## Palmitoyltransferase (ZDHHC20) in Sus scrofa [A0A287BL52]

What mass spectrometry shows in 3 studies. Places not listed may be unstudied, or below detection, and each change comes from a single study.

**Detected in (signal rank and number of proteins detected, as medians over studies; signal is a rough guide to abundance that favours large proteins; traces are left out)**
- sperm	no. 950 of 1700 (1 study)
- anterior pituitary cells	no. 2800 of 6400 (1 study)
- pituitary gland	no. 3900 of 6400 (1 study)